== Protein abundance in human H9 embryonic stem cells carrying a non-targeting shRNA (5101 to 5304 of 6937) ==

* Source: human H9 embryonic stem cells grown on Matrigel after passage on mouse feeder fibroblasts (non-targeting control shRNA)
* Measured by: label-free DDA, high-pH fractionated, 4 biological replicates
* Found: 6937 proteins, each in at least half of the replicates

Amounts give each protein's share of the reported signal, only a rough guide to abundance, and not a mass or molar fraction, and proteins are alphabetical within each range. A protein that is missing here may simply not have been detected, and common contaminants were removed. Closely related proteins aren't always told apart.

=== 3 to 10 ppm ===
Gene,Description
ABCC5,ATP-binding cassette sub-family C member 5
ABLIM1,Actin-binding LIM protein 1
ACADS,"Short-chain specific acyl-CoA dehydrogenase, mitochondrial"
ADAMTS19,A disintegrin and metalloproteinase with thrombospondin motifs 19
ADAT3,Probable inactive tRNA-specific adenosine deaminase-like protein 3
AFF1,AF4/FMR2 family member 1
ALCAM,CD166 antigen
AMER1,APC membrane recruitment protein 1
ANK2,Ankyrin-2
APOL2,Apolipoprotein L2
ARFGAP3,ADP-ribosylation factor GTPase-activating protein 3
ARHGAP21,Rho GTPase-activating protein 21
ARHGEF11,Rho guanine nucleotide exchange factor 11
ARID4A,AT-rich interactive domain-containing protein 4A
ARMC9,LisH domain-containing protein ARMC9
ARMH3,Armadillo-like helical domain-containing protein 3
ARSK,Arylsulfatase K
ATG7,Ubiquitin-like modifier-activating enzyme ATG7
ATP13A2,Polyamine-transporting ATPase 13A2
ATP6AP2,Renin receptor
ATXN3,Ataxin-3
B4GAT1,"Beta-1,4-glucuronyltransferase 1"
BLTP1,Bridge-like lipid transfer protein family member 1
Brpf1,Peregrin
C11orf68,UPF0696 protein C11orf68
CAMLG,Guided entry of tail-anchored proteins factor CAMLG
CASKIN2,Caskin-2
CASP8AP2,CASP8-associated protein 2
CCDC117,Coiled-coil domain-containing protein 117
CCDC77,Coiled-coil domain-containing protein 77
CCDC97,Coiled-coil domain-containing protein 97
CCNB2,G2/mitotic-specific cyclin-B2
CDC42EP4,Cdc42 effector protein 4
CDCA3,Cell division cycle-associated protein 3
CDCA7,Cell division cycle-associated protein 7
CEP97,Centrosomal protein of 97 kDa
CHD6,Chromodomain-helicase-DNA-binding protein 6
CHMP6,Charged multivesicular body protein 6
CLCN6,H(+)/Cl(-) exchange transporter 6
CLN8,Protein CLN8
CNMD,Leukocyte cell-derived chemotaxin 1
CNOT8,CCR4-NOT transcription complex subunit 8
CNPY4,Protein canopy homolog 4
COA6,Cytochrome c oxidase assembly factor 6 homolog
CORO1A,Coronin-1A
CPS1,"Carbamoyl-phosphate synthase [ammonia], mitochondrial"
CRIPT,Cysteine-rich PDZ-binding protein
CTSL,Procathepsin L
DCTN3,Dynactin subunit 3
DENND11,DENN domain-containing protein 11
DGAT1,Diacylglycerol O-acyltransferase 1
DHRS1,Dehydrogenase/reductase SDR family member 1
DNLZ,DNL-type zinc finger protein
DSCC1,Sister chromatid cohesion protein DCC1
DTNB,Dystrobrevin beta
DUS1L,tRNA-dihydrouridine(16/17) synthase [NAD(P)(+)]-like
EFNB1,Ephrin-B1
ELL,RNA polymerase II elongation factor ELL
EPN2,Epsin-2
Eri3,ERI1 exoribonuclease 3
ESCO2,N-acetyltransferase ESCO2
FAM91A1,Protein FAM91A1
FBXO21,F-box only protein 21
FBXO28,F-box only protein 28
FDX2,"Ferredoxin-2, mitochondrial"
FGD5,"FYVE, RhoGEF and PH domain-containing protein 5"
FYCO1,FYVE and coiled-coil domain-containing protein 1
GBA1,Lysosomal acid glucosylceramidase
GCC1,GRIP and coiled-coil domain-containing protein 1
GID8,Glucose-induced degradation protein 8 homolog
GON4L,GON-4-like protein
GPALPP1,GPALPP motifs-containing protein 1
GPR50,Melatonin-related receptor
GSDMD,Gasdermin-D
GSPT2,Eukaryotic peptide chain release factor GTP-binding subunit ERF3B
HAS3,Hyaluronan synthase 3
HDDC2,5'-deoxynucleotidase HDDC2
HEATR5A,HEAT repeat-containing protein 5A
HMG20B,SWI/SNF-related matrix-associated actin-dependent regulator of chromatin subfamily E member 1-related
IGLON5,IgLON family member 5
IMPACT,Protein IMPACT
ITSN2,Intersectin-2
KIN,DNA/RNA-binding protein KIN17
KLF16,Krueppel-like factor 16
KMT2C,Histone-lysine N-methyltransferase 2C
LDB1,LIM domain-binding protein 1
LMF2,Lipase maturation factor 2
LNPEP,Leucyl-cystinyl aminopeptidase
Lrp1b,Low-density lipoprotein receptor-related protein 1B
MAML1,Mastermind-like protein 1
MAPK7,Mitogen-activated protein kinase 7
MBLAC2,Acyl-coenzyme A thioesterase MBLAC2
ME1,NADP-dependent malic enzyme
MED8,Mediator of RNA polymerase II transcription subunit 8
MEMO1,Protein MEMO1
MGMT,Methylated-DNA--protein-cysteine methyltransferase
MINK1,Misshapen-like kinase 1
MMAA,"Methylmalonic aciduria type A protein, mitochondrial"
MOCS1,Molybdenum cofactor biosynthesis protein 1
MPP2,MAGUK p55 subfamily member 2
MPV17L2,Mpv17-like protein 2
MRM2,"rRNA methyltransferase 2, mitochondrial"
MT-ND4,NADH-ubiquinone oxidoreductase chain 4
MTERF4,"Transcription termination factor 4, mitochondrial"
MTFR1,Mitochondrial fission regulator 1
MTFR1L,Mitochondrial fission regulator 1-like
MVB12A,Multivesicular body subunit 12A
NEU1,Sialidase-1
NHERF2,Na(+)/H(+) exchange regulatory cofactor NHE-RF2
NRBF2,Nuclear receptor-binding factor 2
NUBPL,Iron-sulfur cluster transfer protein NUBPL
OMA1,"Metalloendopeptidase OMA1, mitochondrial"
OSBPL5,Oxysterol-binding protein-related protein 5
OSGEPL1,"tRNA N6-adenosine threonylcarbamoyltransferase, mitochondrial"
PCDHGB6/PCDHGB7/PCDHGB3/…,Protocadherin gamma-B6
PGAP6,Post-GPI attachment to proteins factor 6
PHF12,PHD finger protein 12
PIF1,ATP-dependent DNA helicase PIF1
PIP4P1,"Type 1 phosphatidylinositol 4,5-bisphosphate 4-phosphatase"
PIP5K1A,Phosphatidylinositol 4-phosphate 5-kinase type-1 alpha
PKNOX1,Homeobox protein PKNOX1
PLA2G3,Group 3 secretory phospholipase A2
PLCB4,"1-phosphatidylinositol 4,5-bisphosphate phosphodiesterase beta-4"
PLOD2,"Procollagen-lysine,2-oxoglutarate 5-dioxygenase 2"
PLPPR3,Phospholipid phosphatase-related protein type 3
PMF1,Polyamine-modulated factor 1
PNPO,Pyridoxine-5'-phosphate oxidase
POLI,DNA polymerase iota
POLR3H,DNA-directed RNA polymerase III subunit RPC8
POMGNT2,"Protein O-linked-mannose beta-1,4-N-acetylglucosaminyltransferase 2"
Ppp1cc,Serine/threonine-protein phosphatase PP1-gamma catalytic subunit
PRR36,Proline-rich protein 36
PTGR3,Prostaglandin reductase 3
PVR,Poliovirus receptor
RAB19,Ras-related protein Rab-19
RAB6B,Ras-related protein Rab-6B
RALGAPA2,Ral GTPase-activating protein subunit alpha-2
RANBP10,Ran-binding protein 10
RBIS,Ribosomal biogenesis factor
RBSN,Rabenosyn-5
RCE1,CAAX prenyl protease 2
REXO1,RNA exonuclease 1 homolog
RHBDF1,Inactive rhomboid protein 1
Rnd3,Rho-related GTP-binding protein RhoE
RNF169,E3 ubiquitin-protein ligase RNF169
RNF220,E3 ubiquitin-protein ligase RNF220
RNPC3,RNA-binding region-containing protein 3
RWDD4,RWD domain-containing protein 4
SDC2,Syndecan-2
SDHAF2,"Succinate dehydrogenase assembly factor 2, mitochondrial"
SDHC,"Succinate dehydrogenase cytochrome b560 subunit, mitochondrial"
SIN3B,Paired amphipathic helix protein Sin3b
SIPA1,Signal-induced proliferation-associated protein 1
SIPA1L2,Signal-induced proliferation-associated 1-like protein 2
Skp1,S-phase kinase-associated protein 1
SLC20A2,Sodium-dependent phosphate transporter 2
SLC25A21,Mitochondrial 2-oxodicarboxylate carrier
SLC25A32,Solute carrier family 25 member 32
SNAP47,Synaptosomal-associated protein 47
SNIP1,Smad nuclear-interacting protein 1
SPG21,Maspardin
SSH3,Protein phosphatase Slingshot homolog 3
STIM2,Stromal interaction molecule 2
STK11IP,Serine/threonine-protein kinase 11-interacting protein
STON1,Stonin-1
TAF3,Transcription initiation factor TFIID subunit 3
Taf7,Transcription initiation factor TFIID subunit 7
TBC1D22A,TBC1 domain family member 22A
TBL1X,F-box-like/WD repeat-containing protein TBL1X
TFDP1,Transcription factor Dp-1
Tgfbr1,TGF-beta receptor type-1
Tmem47,Transmembrane protein 47
TMEM63B,Mechanosensitive cation channel TMEM63B
TNFRSF10B,Tumor necrosis factor receptor superfamily member 10B
TOR1B,Torsin-1B
TOR4A,Torsin-4A
TRAFD1,TRAF-type zinc finger domain-containing protein 1
TRAPPC2/TRAPPC2B,Trafficking protein particle complex subunit 2
TRIML2,Probable E3 ubiquitin-protein ligase TRIML2
TRMT11,tRNA (guanine(10)-N(2))-methyltransferase TRMT11
TSEN2,tRNA-splicing endonuclease subunit Sen2
TSR2,Pre-rRNA-processing protein TSR2 homolog
TSR3,18S rRNA aminocarboxypropyltransferase
TTC13,Tetratricopeptide repeat protein 13
TTC5,Tetratricopeptide repeat protein 5
UAP1,UDP-N-acetylhexosamine pyrophosphorylase
UQCRH/UQCRHL,"Cytochrome b-c1 complex subunit 6, mitochondrial"
Usp46/Usp12,Ubiquitin carboxyl-terminal hydrolase 46
USP6NL,USP6 N-terminal-like protein
VPS13B,Intermembrane lipid transfer protein VPS13B
VRK3,Serine/threonine-protein kinase VRK3
WDR24,GATOR2 complex protein WDR24
WDR62,WD repeat-containing protein 62
WDR91,WD repeat-containing protein 91
YY2,Transcription factor YY2
ZBTB24,Zinc finger and BTB domain-containing protein 24
ZBTB33,Transcriptional regulator Kaiso
ZCCHC9,Zinc finger CCHC domain-containing protein 9
ZMYND11,Zinc finger MYND domain-containing protein 11
ZNF121,Zinc finger protein 121
ZNF185,Zinc finger protein 185
ZNF195,Zinc finger protein 195
ZNF592,Zinc finger protein 592
ZNHIT2,Zinc finger HIT domain-containing protein 2